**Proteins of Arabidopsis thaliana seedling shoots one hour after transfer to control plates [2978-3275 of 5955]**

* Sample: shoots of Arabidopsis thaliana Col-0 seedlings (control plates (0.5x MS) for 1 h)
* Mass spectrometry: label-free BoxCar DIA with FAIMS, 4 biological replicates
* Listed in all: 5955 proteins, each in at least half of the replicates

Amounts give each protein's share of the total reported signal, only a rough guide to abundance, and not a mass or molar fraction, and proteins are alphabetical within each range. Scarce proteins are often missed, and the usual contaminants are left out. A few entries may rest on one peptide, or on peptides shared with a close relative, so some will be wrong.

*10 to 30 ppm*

| gene or accession | protein |
| --- | --- |
| AAE13 | Malonate--CoA ligase |
| AAE5 | Probable acyl-activating enzyme 5, peroxisomal |
| AAP19-1 | AP-1 complex subunit sigma-1 |
| ABCB19 | ABC transporter B family member 19 |
| ACT12/ACT4 | Actin-12 |
| ADF1 | Actin-depolymerizing factor 1 |
| AGD6 | Probable ADP-ribosylation factor GTPase-activating protein AGD6 |
| AGD8 | Probable ADP-ribosylation factor GTPase-activating protein AGD8 |
| AK2 | Aspartokinase 2, chloroplastic |
| AKR2B | Ankyrin repeat domain-containing protein 2B |
| AKR4C9 | NADPH-dependent aldo-keto reductase, chloroplastic |
| AL2 | PHD finger protein ALFIN-LIKE 2 |
| ALDH10A9 | Aminoaldehyde dehydrogenase ALDH10A9, peroxisomal |
| AMC1 | Metacaspase-1 |
| APA3 | Aspartic proteinase A3 |
| APC3 | Calcium-dependent mitochondrial ATP-magnesium/phosphate carrier protein 3 |
| ARASP2 | Probable membrane metalloprotease ARASP2, chloroplastic |
| ASD1 | Alpha-L-arabinofuranosidase 1 |
| ASPG1 | Protein ASPARTIC PROTEASE IN GUARD CELL 1 |
| At1g04190 | Tetratricopeptide repeat (TPR)-like superfamily protein |
| At1g04680 | Probable pectate lyase 1 |
| AT1G09490 | NAD(P)-binding Rossmann-fold superfamily protein |
| At1g18980 | Germin-like protein subfamily T member 2 |
| At1g26850 | Probable methyltransferase PMT2 |
| At1g30820 | CTP synthase family protein |
| At1g31410 | putrescine-binding periplasmic protein-like protein |
| AT1G34220.2 | Regulator of Vps4 activity in the MVB pathway protein |
| AT1G48110 | evolutionarily conserved C-terminal region 7 |
| At1g49740 | PLC-like phosphodiesterases superfamily protein |
| AT1G50380 | Prolyl oligopeptidase family protein |
| AT1G53880 | translation initiation factor eIF-2B subunit alpha |
| At1g64760 | Glucan endo-1,3-beta-glucosidase 8 |
| At1g66680 | S-adenosyl-L-methionine-dependent methyltransferases superfamily protein |
| AT1G72640 | NAD(P)-binding Rossmann-fold superfamily protein |
| AT1G72860 | Disease resistance protein (TIR-NBS-LRR class) family |
| At1g74320 | Probable choline kinase 2 |
| At1g74640 | alpha/beta-Hydrolases superfamily protein |
| At1g75220 | Sugar transporter ERD6-like 6 |
| At1g77550 | tubulin-tyrosine ligase |
| At1g78010 | tRNA modification GTPase |
| At2g03420 | Uncharacterized protein At2g03420 |
| At2g15900 | phox domain-containing protein |
| At2g18690 | transmembrane protein |
| AT2G18770 | P-loop containing nucleoside triphosphate hydrolases superfamily protein |
| AT2G28790 | Pathogenesis-related thaumatin superfamily protein |
| At2g30170 | Probable protein phosphatase 2C 26 |
| At2g32850 | Protein kinase superfamily protein |
| At2g34930 | disease resistance family protein / LRR family protein |
| At2g37230 | Large ribosomal subunit protein mL102 (rPPR5) |
| At2g39795 | Uncharacterized protein At2g39795, mitochondrial |
| At2g41490 | UDP-glcnac-adolichol phosphate glcnac-1-p-transferase |
| At2g44050 | 6,7-dimethyl-8-ribityllumazine synthase, chloroplastic |
| At2g47250 | Probable pre-mRNA-splicing factor ATP-dependent RNA helicase DEAH3 |
| AT3G01130 | ATP synthase E chain |
| AT3G01930 | Major facilitator superfamily protein |
| AT3G04490 | exportin-4 protein |
| At3g04760 | Pentatricopeptide repeat-containing protein At3g04760, chloroplastic |
| AT3G05600 | alpha/beta-Hydrolases superfamily protein |
| AT3G07300 | NagB/RpiA/CoA transferase-like superfamily protein |
| At3g07320 | O-Glycosyl hydrolases family 17 protein |
| AT3G07460 | transmembrane protein%2C putative (Protein of unknown function%2C DUF538) |
| At3g07570 | Cytochrome b561 and DOMON domain-containing protein At3g07570 |
| At3g07690 | Glycerol-3-phosphate dehydrogenase [NAD(+)] At3g07690, cytosolic |
| At3g10130 | Heme-binding-like protein At3g10130, chloroplastic |
| At3g10405 | vacuolar acid trehalase |
| AT3G11560 | LETM1-like protein |
| AT3G13990 | dentin sialophosphoprotein%2C putative (DUF1296) |
| AT3G17900 | heat-inducible transcription repressor |
| AT3G18280 | Bifunctional inhibitor/lipid-transfer protein/seed storage 2S albumin superfamily protein |
| AT3G19010 | 2-oxoglutarate (2OG) and Fe(II)-dependent oxygenase superfamily protein |
| At3g26380 | Melibiase family protein |
| At3g51730 | saposin B domain-containing protein |
| At3g52610 | GATA zinc finger protein |
| At3g56290 | potassium transporter |
| At3g58660 | Ribosomal protein L1p/L10e family |
| AT3G63260 | Protein kinase superfamily protein |
| AT4G02120.1 | CTP synthase family protein |
| AT4G09620 | Mitochondrial transcription termination factor family protein |
| AT4G10000 | Thioredoxin family protein |
| At4g10110 | RNA-binding (RRM/RBD/RNP motifs) family protein |
| At4g12310 | cytochrome P450%2C family 706%2C subfamily A%2C polypeptide 5 |
| At4g17260 | Lactate/malate dehydrogenase family protein |
| At4g18930 | Cyclic phosphodiesterase |
| AT4G26860 | Putative pyridoxal phosphate-dependent enzyme%2C YBL036C type |
| At4g29680 | Alkaline-phosphatase-like family protein |
| At4g29700 | Alkaline-phosphatase-like family protein |
| At4g33480 | BTB/POZ domain protein TNFAIP protein |
| At4g33500 | Probable protein phosphatase 2C 62 |
| AT4G34940.1 | armadillo repeat only 1 |
| At4g38890 | tRNA-dihydrouridine(47) synthase [NAD(P)(+)]-like |
| AT4G39040.1 | RNA-binding CRS1 / YhbY (CRM) domain protein |
| At4g39470 | Tetratricopeptide repeat (TPR)-like superfamily protein |
| AT5G02740 | Ribosomal protein S24e family protein |
| At5g03900 | Uncharacterized protein At5g03900, chloroplastic |
| AT5G04440 | RAP release 2%2C galactose-binding-like domain protein%2C putative (DUF1997) |
| At5g04710 | Zn-dependent exopeptidases superfamily protein |
| AT5G05670 | signal recognition particle binding protein |
| At5g09880 | Splicing factor%2C CC1-like protein |
| AT5G10780 | ER membrane protein complex subunit-like protein |
| At5g11000 | DUF868 family protein |
| At5g11900 | Translation initiation factor SUI1 family protein |
| At5g12190 | Splicing factor 3B subunit 6-like protein |
| AT5G13360 | Auxin-responsive GH3 family protein |
| AT5G17910.1 | cardiomyopathy-associated protein |
| At5g19370 | Rhodanese-like/PpiC domain-containing protein 12, chloroplastic |
| AT5G23510 | Uncharacterized protein |
| At5g34940 | Heparanase-like protein 3 |
| At5g39080 | HXXXD-type acyl-transferase family protein |
| At5g48790 | LOW PSII ACCUMULATION protein (DUF1995) |
| AT5G52210.1 | GTP-binding protein 1 |
| At5g56075 | methyltransferase small domain protein%2C putative (DUF2431) |
| AT5G60590 | DHBP synthase RibB-like alpha/beta domain-containing protein |
| At5g61510 | GroES-like zinc-binding alcohol dehydrogenase family protein |
| At5g62140 | ATP-dependent Clp protease ATP-binding subunit |
| At5g63180 | Probable pectate lyase 22 |
| At5g66720 | Probable protein phosphatase 2C 80 |
| At5g67130 | PI-PLC X domain-containing protein At5g67130 |
| ATR1 | NADPH--cytochrome P450 reductase 1 |
| ATS3A | Embryo-specific protein ATS3A |
| AUXI1 | Auxilin-related protein 1 |
| BCB | Blue copper protein |
| BCHC2 | BEACH domain-containing protein C2 |
| BIG | Auxin transport protein BIG |
| BRI1 | Protein BRASSINOSTEROID INSENSITIVE 1 |
| BRO1 | Vacuolar-sorting protein BRO1 |
| CB5LP | Cytochrome B5-like protein |
| CBSX1 | CBS domain-containing protein CBSX1, chloroplastic |
| CCB1 | Protein COFACTOR ASSEMBLY OF COMPLEX C SUBUNIT B CCB1, chloroplastic |
| ChiC | Class V chitinase |
| CID4 | Polyadenylate-binding protein-interacting protein 4 |
| CITRX | Thioredoxin-like protein CITRX, chloroplastic |
| CKA4 | Casein kinase II subunit alpha-4, chloroplastic |
| CLO | 110 kDa U5 small nuclear ribonucleoprotein component CLO |
| CLPF | Clp protease adapter protein ClpF, chloroplastic |
| COI1 | Coronatine-insensitive protein 1 |
| COX6B-1 | Cytochrome c oxidase subunit 6b-1 |
| CPK21 | Calcium-dependent protein kinase 21 |
| CPK9 | Calcium-dependent protein kinase 9 |
| CPN10-1 | 10 kDa chaperonin 1, chloroplastic |
| CPRD49 | GDSL esterase/lipase CPRD49 |
| CRR7 | Protein CHLORORESPIRATORY REDUCTION 7, chloroplastic |
| CRTISO | Prolycopene isomerase, chloroplastic |
| CS26 | S-sulfo-L-cysteine synthase (O-acetyl-L-serine-dependent), chloroplastic |
| CSP4 | Cold shock domain-containing protein 4 |
| CYP71A22 | Cytochrome P450 71A22 |
| CYP77A4 | Cytochrome P450 77A4 |
| D14 | Strigolactone esterase D14 |
| D6PKL1 | Serine/threonine-protein kinase D6PKL1 |
| DCL | Protein DCL homolog, chloroplastic |
| DCR | BAHD acyltransferase DCR |
| DDB1A | DNA damage-binding protein 1a |
| DEGP7 | Protease Do-like 7 |
| DJ1F | DJ-1 protein homolog F |
| ECH2 | Enoyl-CoA hydratase 2, peroxisomal |
| EGY2 | Probable zinc metalloprotease EGY2, chloroplastic |
| EMB2369 | Leucine--tRNA ligase, chloroplastic/mitochondrial |
| ENT1 | Equilibrative nucleotide transporter 1 |
| ERD10 | Dehydrin ERD10 |
| EXA1 | Protein ESSENTIAL FOR POTEXVIRUS ACCUMULATION 1 |
| EXO | Protein EXORDIUM |
| EXO84B | Exocyst complex component EXO84B |
| FLA1 | Fasciclin-like arabinogalactan protein 1 |
| FMOGS-OX4 | Flavin-containing monooxygenase FMO GS-OX4 |
| FMT | Clustered mitochondria protein |
| FTSHI5 | Probable inactive ATP-dependent zinc metalloprotease FTSHI 5, chloroplastic |
| GAE6 | UDP-glucuronate 4-epimerase 6 |
| GCD1 | Small ribosomal subunit protein mS75 |
| GEP | Probable glutamyl endopeptidase, chloroplastic |
| GET3B | ATPase GET3B |
| GLDH | L-galactono-1,4-lactone dehydrogenase, mitochondrial |
| GPA1 | Guanine nucleotide-binding protein alpha-1 subunit |
| GRF11 | 14-3-3-like protein GF14 omicron |
| GRXS15 | Monothiol glutaredoxin-S15, mitochondrial |
| GSTF6 | Glutathione S-transferase F6 |
| GSTU1 | Glutathione S-transferase U1 |
| GUN4 | Tetrapyrrole-binding protein, chloroplastic |
| HDA19 | Histone deacetylase 19 |
| HDT2 | Histone deacetylase HDT2 |
| HIPP39 | Heavy metal-associated isoprenylated plant protein 39 |
| HIR2 | Hypersensitive-induced response protein 2 |
| HIR4 | Hypersensitive-induced response protein 4 |
| HMGB5 | High mobility group B protein 5 |
| HMGB9 | High mobility group B protein 9 |
| HRD3A | ERAD-associated E3 ubiquitin-protein ligase component HRD3A |
| HSP70-15 | Heat shock 70 kDa protein 15 |
| HSP70-16 | Heat shock 70 kDa protein 16 |
| I-2 | Protein phosphatase inhibitor 2 |
| IMDH3 | 3-isopropylmalate dehydrogenase 3, chloroplastic |
| IPP2 | Isopentenyl-diphosphate Delta-isomerase II, chloroplastic |
| IQD29 | Protein IQ-DOMAIN 29 |
| KAPP | Protein phosphatase 2C 70 |
| LAC3 | Laccase-3 |
| LACS2 | Long chain acyl-CoA synthetase 2 |
| LARP6A | La-related protein 6A |
| LIF2 | Heterogeneous nuclear ribonucleoprotein Q |
| MBF1B | Multiprotein-bridging factor 1b |
| MDAR3 | Monodehydroascorbate reductase 3 |
| MOS11 | Protein MODIFIER OF SNC1 11 |
| MSL3 | Mechanosensitive ion channel protein 3, chloroplastic |
| MTERF8 | Transcription termination factor MTERF8, chloroplastic |
| NAD-ME2 | NAD-dependent malic enzyme 2, mitochondrial |
| NAP1 | Protein NAP1 |
| NAPRT2 | Nicotinate phosphoribosyltransferase 2 |
| NIFS1 | Cysteine desulfurase, mitochondrial |
| NPF5.16 | Protein NRT1/ PTR FAMILY 5.16 |
| NRP2 | NAP1-related protein 2 |
| NUP155 | Nuclear pore complex protein NUP155 |
| NUP93A | Nuclear pore complex protein NUP93A |
| OPT3 | Oligopeptide transporter 3 |
| OTC | Ornithine transcarbamylase, chloroplastic |
| PA200 | Proteasome activator subunit 4 |
| PAH2 | Phosphatidate phosphatase PAH2 |
| PANK2 | Pantothenate kinase 2 |
| PAO | Pheophorbide a oxygenase, chloroplastic |
| PAPP5 | Serine/threonine-protein phosphatase 5 |
| PATL5 | Patellin-5 |
| PBP2 | PYK10-binding protein 2 |
| PDH-E1 BETA | Pyruvate dehydrogenase E1 component subunit beta-2, chloroplastic |
| PDL2 | Pterin-4-alpha-carbinolamine dehydratase 2, mitochondrial |
| PER22 | Peroxidase 22 |
| PER27 | Peroxidase 27 |
| PER45 | Peroxidase 45 |
| PER70 | Peroxidase 70 |
| PES1 | Phytyl ester synthase 1, chloroplastic |
| PFK1 | ATP-dependent 6-phosphofructokinase 1 |
| PFK5 | ATP-dependent 6-phosphofructokinase 5, chloroplastic |
| PMI1 | Protein PLASTID MOVEMENT IMPAIRED 1 |
| PNM1 | Small ribosomal subunit protein mL104 (rPPR9) |
| POT3 | Potassium transporter 3 |
| PPOX2 | Protoporphyrinogen oxidase 2, chloroplastic/mitochondrial |
| PRA1B2 | PRA1 family protein B2 |
| PTAC10 | Protein PLASTID TRANSCRIPTIONALLY ACTIVE 10 |
| PUX5 | Plant UBX domain-containing protein 5 |
| PVA11 | Vesicle-associated protein 1-1 |
| PXG4 | Probable peroxygenase 4 |
| PYL1 | Abscisic acid receptor PYL1 |
| RABA1E | Ras-related protein RABA1e |
| RABA2B/RABA2C/RABA2D | Ras-related protein RABA2b |
| RABF1 | Ras-related protein RABF1 |
| RABG3A | Ras-related protein RABG3a |
| RBSK | Ribokinase |
| RD21C | Probable cysteine protease RD21C |
| RD29A | Low-temperature-induced 78 kDa protein |
| REC3 | Protein REDUCED CHLOROPLAST COVERAGE 3 |
| RGTB1 | Geranylgeranyl transferase type-2 subunit beta 1 |
| RH14 | DEAD-box ATP-dependent RNA helicase 14 |
| RH51 | DEAD-box ATP-dependent RNA helicase 51 |
| RPN12B | Putative 26S proteasome non-ATPase regulatory subunit 8 homolog B |
| rpoC1 | DNA-directed RNA polymerase subunit beta' |
| RPS20B | Small ribosomal subunit protein uS10y |
| RPS25E | Small ribosomal subunit protein eS25w |
| RPS29A | Small ribosomal subunit protein uS14z/uS14y/uS14x |
| RPT5A | 26S proteasome regulatory subunit 6A homolog A |
| RUS2 | Protein root UVB sensitive 2, chloroplastic |
| SAD2 | Importin beta-like SAD2 |
| SAR1B | Small COPII coat GTPase SAR1B |
| SCPL30 | Putative serine carboxypeptidase-like 30 |
| SCPL51 | Serine carboxypeptidase-like 51 |
| SEC15B | Exocyst complex component SEC15B |
| SEC23B | Protein transport protein SEC23 B |
| SGT1A | Protein SGT1 homolog A |
| SKL1 | Probable inactive shikimate kinase like 1, chloroplastic |
| SKP1B | SKP1-like protein 1B |
| SMT1 | Cycloartenol-C-24-methyltransferase |
| SQS1 | Squalene synthase 1 |
| SR | Serine racemase |
| SR45 | Serine/arginine-rich splicing factor SR45 |
| SRK2B | Serine/threonine-protein kinase SRK2B |
| SRK2I | Serine/threonine-protein kinase SRK2I |
| SRP9 | Signal recognition particle 9 kDa protein |
| SSL3 | Protein STRICTOSIDINE SYNTHASE-LIKE 3 |
| STIC2 | Nucleoid-associated protein At2g24020, chloroplastic |
| STN7 | Serine/threonine-protein kinase STN7, chloroplastic |
| STT3A | Dolichyl-diphosphooligosaccharide--protein glycosyltransferase subunit STT3A |
| SUC2 | Sucrose transport protein SUC2 |
| SULTR3;1 | Sulfate transporter 3.1 |
| SUMO1 | Small ubiquitin-related modifier 1 |
| SUS1 | Sucrose synthase 1 |
| SVR3 | Putative elongation factor TypA-like SVR3, chloroplastic |
| TMN1 | Transmembrane 9 superfamily member 1 |
| TOL9 | TOM1-like protein 9 |
| TOPP2 | Serine/threonine-protein phosphatase PP1 isozyme 2 |
| TRX4 | Thioredoxin H4 |
| TSA1 | Tryptophan synthase alpha chain, chloroplastic |
| TTG1 | Protein TRANSPARENT TESTA GLABRA 1 |
| UGGT | UDP-glucose:glycoprotein glucosyltransferase |
| UGT76C5 | UDP-glycosyltransferase 76C5 |
| UGT84A3 | UDP-glycosyltransferase 84A3 |
| UGT87A1 | UDP-glycosyltransferase 87A1 |
| UPF3 | Regulator of nonsense transcripts UPF3 |
| VAMP724 | Vesicle-associated membrane protein 724 |
| VGDH2 | Probable pectinesterase/pectinesterase inhibitor VGDH2 |
| VPS11 | Vacuolar protein-sorting-associated protein 11 homolog |
| VPS41 | Vacuolar protein sorting-associated protein 41 homolog |
| VSR3 | Vacuolar-sorting receptor 3 |
| WIT2 | WPP domain-interacting tail-anchored protein 2 |
| WLIM1 | LIM domain-containing protein WLIM1 |
| ZFN1 | Zinc finger CCCH domain-containing protein 33 |